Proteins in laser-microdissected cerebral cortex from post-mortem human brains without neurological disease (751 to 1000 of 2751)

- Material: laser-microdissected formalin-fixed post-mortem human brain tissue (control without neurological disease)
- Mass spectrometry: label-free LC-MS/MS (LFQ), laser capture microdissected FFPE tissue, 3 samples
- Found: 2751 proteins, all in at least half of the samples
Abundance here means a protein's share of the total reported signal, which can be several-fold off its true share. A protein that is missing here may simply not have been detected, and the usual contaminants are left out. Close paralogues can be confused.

gene	name	amount (ppm)	seen in
EZR	Ezrin	180	3/3
MAT2A	S-adenosylmethionine synthase isoform type-2	180	3/3
NAXE	NAD(P)H-hydrate epimerase	180	3/3
CTNND1	Catenin delta-1	180	3/3
RPS19	Small ribosomal subunit protein eS19	180	3/3
FLOT2	Flotillin-2	180	3/3
MECP2	Methyl-CpG-binding protein 2	180	3/3
NDUFB5	NADH dehydrogenase [ubiquinone] 1 beta subcomplex subunit 5, mitochondrial	180	3/3
PRKAR2A	cAMP-dependent protein kinase type II-alpha regulatory subunit	180	3/3
TXN	Thioredoxin	180	3/3
H2AZ2/H2AZ1	Histone H2A.V	180	3/3
PHYHIPL	Phytanoyl-CoA hydroxylase-interacting protein-like	180	3/3
CSNK2A1/CSNK2A3	Casein kinase II subunit alpha	180	3/3
RPS3	Small ribosomal subunit protein uS3	180	3/3
PGLS	6-phosphogluconolactonase	180	3/3
NDUFB7	NADH dehydrogenase [ubiquinone] 1 beta subcomplex subunit 7	180	3/3
CDH2	Cadherin-2	180	3/3
RNH1	Ribonuclease inhibitor	180	3/3
DNAJB2	DnaJ homolog subfamily B member 2	180	3/3
PSMA7/PSMA8	Proteasome subunit alpha type-7	170	3/3
RPL32	Large ribosomal subunit protein eL32	170	3/3
VPS26B	Vacuolar protein sorting-associated protein 26B	170	3/3
HADHB	Trifunctional enzyme subunit beta, mitochondrial	170	3/3
ARPC2	Actin-related protein 2/3 complex subunit 2	170	3/3
EHD2	EH domain-containing protein 2	170	3/3
AK5	Adenylate kinase isoenzyme 5	170	3/3
ARHGAP1	Rho GTPase-activating protein 1	170	3/3
GDAP1L1	Ganglioside-induced differentiation-associated protein 1-like 1	170	3/3
RPS14	Small ribosomal subunit protein uS11	170	3/3
PPP1R7	Protein phosphatase 1 regulatory subunit 7	170	3/3
FASN	Fatty acid synthase	170	3/3
DUSP3	Dual specificity protein phosphatase 3	170	3/3
NEDD8	Ubiquitin-like protein NEDD8	170	3/3
AP1B1	AP-1 complex subunit beta-1	170	3/3
HNRNPC	Heterogeneous nuclear ribonucleoproteins C1/C2	170	3/3
PDE2A	cGMP-dependent 3',5'-cyclic phosphodiesterase	170	3/3
NUDT3	Diphosphoinositol polyphosphate phosphohydrolase 1	170	3/3
MAP4	Microtubule-associated protein 4	170	3/3
CA1	Carbonic anhydrase 1	170	3/3
GPR37L1	G-protein coupled receptor 37-like 1	170	3/3
STOM	Stomatin	170	3/3
PRAF2	PRA1 family protein 2	170	3/3
PIP4K2B	Phosphatidylinositol 5-phosphate 4-kinase type-2 beta	170	3/3
PDHX	Pyruvate dehydrogenase protein X component, mitochondrial	170	3/3
UGP2	UTP--glucose-1-phosphate uridylyltransferase	170	3/3
ACOT9	Acyl-coenzyme A thioesterase 9, mitochondrial	170	3/3
NIPSNAP3A	Protein NipSnap homolog 3A	170	3/3
PSMA6	Proteasome subunit alpha type-6	170	3/3
RAB1B	Ras-related protein Rab-1B	170	3/3
HAPLN1	Hyaluronan and proteoglycan link protein 1	170	3/3
MARCKS	Myristoylated alanine-rich C-kinase substrate	170	3/3
SH3BGRL2	SH3 domain-binding glutamic acid-rich-like protein 2	170	3/3
SRSF2/SRSF8	Serine/arginine-rich splicing factor 2	170	3/3
NECTIN1	Nectin-1	170	3/3
HNRNPA1/HNRNPA1L3/HNRNPA1L2	Heterogeneous nuclear ribonucleoprotein A1	170	3/3
ME1	NADP-dependent malic enzyme	170	3/3
BLVRB	Flavin reductase (NADPH)	170	3/3
ALDH1L1	Cytosolic 10-formyltetrahydrofolate dehydrogenase	160	3/3
NAPG	Gamma-soluble NSF attachment protein	160	3/3
TLN2	Talin-2	160	3/3
ARL6IP5	PRA1 family protein 3	160	3/3
UQCRH	Cytochrome b-c1 complex subunit 6, mitochondrial	160	3/3
SUGT1	Protein SGT1 homolog	160	3/3
LY6H	Lymphocyte antigen 6H	160	3/3
NDUFS4	NADH dehydrogenase [ubiquinone] iron-sulfur protein 4, mitochondrial	160	3/3
NCS1	Neuronal calcium sensor 1	160	3/3
EEF1B2	Elongation factor 1-beta	160	3/3
ACLY	ATP-citrate synthase	160	3/3
S100A1	Protein S100-A1	160	3/3
RPS7	Small ribosomal subunit protein eS7	160	3/3
CTNND2	Catenin delta-2	160	3/3
PIP5K1C	Phosphatidylinositol 4-phosphate 5-kinase type-1 gamma	160	3/3
PLCB1	1-phosphatidylinositol 4,5-bisphosphate phosphodiesterase beta-1	160	3/3
KIAA0513	Uncharacterized protein KIAA0513	160	3/3
PSMC1	26S proteasome regulatory subunit 4	160	3/3
RAB3C	Ras-related protein Rab-3C	160	3/3
ELOB	Elongin-B	160	3/3
PAFAH1B1	Platelet-activating factor acetylhydrolase IB subunit beta	160	3/3
SKP1	S-phase kinase-associated protein 1	160	3/3
EPB41L2	Band 4.1-like protein 2	160	3/3
ACOT1/ACOT2	Acyl-coenzyme A thioesterase 1	160	3/3
ATP6V1C1	V-type proton ATPase subunit C 1	160	3/3
NAP1L4	Nucleosome assembly protein 1-like 4	160	3/3
SVIP	Small VCP/p97-interacting protein	160	3/3
GSR	Glutathione reductase, mitochondrial	160	3/3
NDUFS8	NADH dehydrogenase [ubiquinone] iron-sulfur protein 8, mitochondrial	160	3/3
NDUFA7	NADH dehydrogenase [ubiquinone] 1 alpha subcomplex subunit 7	160	3/3
UBE2D3/UBE2D2	Ubiquitin-conjugating enzyme E2 D3	160	3/3
RAB35	Ras-related protein Rab-35	160	3/3
RPL38	Large ribosomal subunit protein eL38	160	3/3
GABARAPL2	Gamma-aminobutyric acid receptor-associated protein-like 2	160	3/3
AKR7A2	Aflatoxin B1 aldehyde reductase member 2	160	3/3
WDR7	WD repeat-containing protein 7	160	3/3
STXBP5	Syntaxin-binding protein 5	160	3/3
CDH13	Cadherin-13	150	3/3
SYNGAP1	Ras/Rap GTPase-activating protein SynGAP	150	3/3
COX6A1	Cytochrome c oxidase subunit 6A1, mitochondrial	150	3/3
BDH1	D-beta-hydroxybutyrate dehydrogenase, mitochondrial	150	3/3
MINK1/MAP4K4	Misshapen-like kinase 1	150	3/3
CPNE5	Copine-5	150	3/3
ASRGL1	Isoaspartyl peptidase/L-asparaginase	150	3/3
SCN2A	Sodium channel protein type 2 subunit alpha	150	3/3
TPM1	Tropomyosin alpha-1 chain	150	3/3
MAP2K4	Dual specificity mitogen-activated protein kinase kinase 4	150	3/3
TUBB6	Tubulin beta-6 chain	150	3/3
AK3	GTP:AMP phosphotransferase AK3, mitochondrial	150	3/3
RPL7A	Large ribosomal subunit protein eL8	150	3/3
SH3GL3	Endophilin-A3	150	3/3
SYNE1	Nesprin-1	150	3/3
HYOU1	Hypoxia up-regulated protein 1	150	3/3
PTPN11	Tyrosine-protein phosphatase non-receptor type 11	150	3/3
GNL1	Guanine nucleotide-binding protein-like 1	150	3/3
SEPTIN4	Septin-4	150	3/3
PLS3	Plastin-3	150	3/3
NDUFS7	NADH dehydrogenase [ubiquinone] iron-sulfur protein 7, mitochondrial	150	3/3
HECTD4	Probable E3 ubiquitin-protein ligase HECTD4	150	3/3
RPL21	Large ribosomal subunit protein eL21	150	3/3
AFG3L2	Mitochondrial inner membrane m-AAA protease component AFG3L2	150	3/3
NME1	Nucleoside diphosphate kinase A	150	3/3
RAB5B	Ras-related protein Rab-5B	150	3/3
DCXR	L-xylulose reductase	150	3/3
CAPN1	Calpain-1 catalytic subunit	150	3/3
PLXNA4	Plexin-A4	150	3/3
PTGR1	Prostaglandin reductase 1	150	3/3
PC	Pyruvate carboxylase, mitochondrial	150	3/3
STOML2	Stomatin-like protein 2, mitochondrial	150	3/3
PAFAH1B3	Platelet-activating factor acetylhydrolase IB subunit alpha1	150	3/3
SGIP1	SH3-containing GRB2-like protein 3-interacting protein 1	150	3/3
PTGES3	Prostaglandin E synthase 3	150	3/3
USP11	Ubiquitin carboxyl-terminal hydrolase 11	150	3/3
RPL11	Large ribosomal subunit protein uL5	150	3/3
TNPO3	Transportin-3	140	3/3
ATP6V1F	V-type proton ATPase subunit F	140	3/3
NSFL1C	NSFL1 cofactor p47	140	3/3
PFN1	Profilin-1	140	3/3
C1QBP	Complement component 1 Q subcomponent-binding protein, mitochondrial	140	3/3
ARG1	Arginase-1	140	3/3
MACROH2A1	Core histone macro-H2A.1	140	3/3
OGDHL	2-oxoglutarate dehydrogenase-like, mitochondrial	140	3/3
SAMM50	Sorting and assembly machinery component 50 homolog	140	3/3
DYNC1I1	Cytoplasmic dynein 1 intermediate chain 1	140	3/3
HINT2	Adenosine 5'-monophosphoramidase HINT2	140	3/3
SDHB	Succinate dehydrogenase [ubiquinone] iron-sulfur subunit, mitochondrial	140	3/3
PPA1	Inorganic pyrophosphatase	140	3/3
COL4A2	Collagen alpha-2(IV) chain	140	3/3
CAP1	Adenylyl cyclase-associated protein 1	140	3/3
HNRNPH1	Heterogeneous nuclear ribonucleoprotein H	140	3/3
TFG	Protein TFG	140	3/3
RPL23A	Large ribosomal subunit protein uL23	140	3/3
PPP6R2	Serine/threonine-protein phosphatase 6 regulatory subunit 2	140	3/3
ALAD	Delta-aminolevulinic acid dehydratase	140	3/3
SCO1	Protein SCO1 homolog, mitochondrial	140	3/3
RPN2	Dolichyl-diphosphooligosaccharide--protein glycosyltransferase subunit 2	140	3/3
LRRC47	Leucine-rich repeat-containing protein 47	140	3/3
EIF4B	Eukaryotic translation initiation factor 4B	140	3/3
RPL35	Large ribosomal subunit protein uL29	140	3/3
FN3KRP	Ketosamine-3-kinase	140	3/3
WARS1	Tryptophan--tRNA ligase, cytoplasmic	140	3/3
RPL29	Large ribosomal subunit protein eL29	140	3/3
LMNB2	Lamin-B2	140	3/3
SEPTIN6	Septin-6	140	3/3
DCTN1	Dynactin subunit 1	140	3/3
PDK3	[Pyruvate dehydrogenase (acetyl-transferring)] kinase isozyme 3, mitochondrial	140	3/3
RPS18	Small ribosomal subunit protein uS13	140	3/3
ECH1	Delta(3,5)-Delta(2,4)-dienoyl-CoA isomerase, mitochondrial	140	3/3
PPFIA2	Liprin-alpha-2	140	3/3
KIF5C	Kinesin heavy chain isoform 5C	140	3/3
SNRPD3	Small nuclear ribonucleoprotein Sm D3	140	3/3
DLG2	Disks large homolog 2	140	3/3
RAB18	Ras-related protein Rab-18	140	3/3
PLXNA1	Plexin-A1	140	3/3
TPPP3	Tubulin polymerization-promoting protein family member 3	140	3/3
AP3D1	AP-3 complex subunit delta-1	140	3/3
PPFIA3	Liprin-alpha-3	140	3/3
NAPA	Alpha-soluble NSF attachment protein	140	3/3
GAN	Gigaxonin	140	3/3
KCNAB2	Voltage-gated potassium channel subunit beta-2	140	3/3
A2M	Alpha-2-macroglobulin	140	3/3
RPL10/RPL10L	Large ribosomal subunit protein uL16	140	3/3
COMT	Catechol O-methyltransferase	140	3/3
EPN1	Epsin-1	140	3/3
RPS10	Small ribosomal subunit protein eS10	130	3/3
HNRNPM	Heterogeneous nuclear ribonucleoprotein M	130	3/3
CNTNAP2	Contactin-associated protein-like 2	130	3/3
MACF1	Microtubule-actin cross-linking factor 1, isoforms 1/2/3/4/5	130	3/3
FN3K	Fructosamine-3-kinase	130	3/3
HACD3	Very-long-chain (3R)-3-hydroxyacyl-CoA dehydratase 3	130	3/3
ORM1	Alpha-1-acid glycoprotein 1	130	3/3
RPL6	Large ribosomal subunit protein eL6	130	3/3
HDHD2	Haloacid dehalogenase-like hydrolase domain-containing protein 2	130	3/3
ACAT2	Acetyl-CoA acetyltransferase, cytosolic	130	3/3
PLPP3	Phospholipid phosphatase 3	130	3/3
CTTN	Src substrate cortactin	130	3/3
PSMB1	Proteasome subunit beta type-1	130	3/3
GPHN	Gephyrin	130	3/3
ATIC	Bifunctional purine biosynthesis protein ATIC	130	3/3
AGAP3	Arf-GAP with GTPase, ANK repeat and PH domain-containing protein 3	130	3/3
USP14	Ubiquitin carboxyl-terminal hydrolase 14	130	3/3
DGKZ	Diacylglycerol kinase zeta	130	3/3
SLC4A4	Electrogenic sodium bicarbonate cotransporter 1	130	3/3
IGSF21	Immunoglobulin superfamily member 21	130	3/3
SARS1	Serine--tRNA ligase, cytoplasmic	130	3/3
PLD3	5'-3' exonuclease PLD3	130	3/3
ABR	Active breakpoint cluster region-related protein	130	3/3
PCBD1	Pterin-4-alpha-carbinolamine dehydratase	130	3/3
APOO	MICOS complex subunit MIC26	130	3/3
DDX1	ATP-dependent RNA helicase DDX1	130	3/3
RPL24	Large ribosomal subunit protein eL24	130	3/3
PITHD1	PITH domain-containing protein 1	130	3/3
NT5E	5'-nucleotidase	130	2/3
BAIAP2	BAR/IMD domain-containing adapter protein 2	130	3/3
MYH9	Myosin-9	130	3/3
PSMB7	Proteasome subunit beta type-7	130	3/3
KIF2A	Kinesin-like protein KIF2A	130	3/3
PPP5C	Serine/threonine-protein phosphatase 5	130	3/3
JUP	Junction plakoglobin	130	3/3
GSTM1/GSTM4	Glutathione S-transferase Mu 1	130	3/3
TBCB	Tubulin-folding cofactor B	130	3/3
EPHX1	Epoxide hydrolase 1	130	3/3
FKBP4	Peptidyl-prolyl cis-trans isomerase FKBP4	130	3/3
CRYL1	Lambda-crystallin homolog	130	3/3
ARL8B	ADP-ribosylation factor-like protein 8B	130	3/3
PPME1	Protein phosphatase methylesterase 1	130	3/3
HMOX2	Heme oxygenase 2	130	3/3
ABI1	Abl interactor 1	130	3/3
RPL23	Large ribosomal subunit protein uL14	130	3/3
RPL19	Large ribosomal subunit protein eL19	130	3/3
CACYBP	Calcyclin-binding protein	130	3/3
PRPSAP2	Phosphoribosyl pyrophosphate synthase-associated protein 2	130	3/3
PSMD11	26S proteasome non-ATPase regulatory subunit 11	130	3/3
RBMX	RNA-binding motif protein, X chromosome	130	3/3
HP1BP3	Heterochromatin protein 1-binding protein 3	130	3/3
SNRPD1	Small nuclear ribonucleoprotein Sm D1	130	3/3
SH3BGRL	Adapter SH3BGRL	130	3/3
DARS1	Aspartate--tRNA ligase, cytoplasmic	130	3/3
AHSA1	Activator of 90 kDa heat shock protein ATPase homolog 1	130	3/3
CRKL	Crk-like protein	120	3/3
RAB5A	Ras-related protein Rab-5A	120	3/3
FKBP2	Peptidyl-prolyl cis-trans isomerase FKBP2	120	3/3
PSMA5	Proteasome subunit alpha type-5	120	3/3
GSK3A	Glycogen synthase kinase-3 alpha	120	3/3
CASKIN1	Caskin-1	120	3/3
GIT1	ARF GTPase-activating protein GIT1	120	3/3
CORO1C	Coronin-1C	120	3/3
GRIN1	Glutamate receptor ionotropic, NMDA 1	120	3/3
LIN7C	Protein lin-7 homolog C	120	3/3
DNAJA2	DnaJ homolog subfamily A member 2	120	3/3
PPP2R2A	Serine/threonine-protein phosphatase 2A 55 kDa regulatory subunit B alpha isoform	120	3/3
HSPA4L	Heat shock 70 kDa protein 4L	120	3/3
PCCA	Propionyl-CoA carboxylase alpha chain, mitochondrial	120	3/3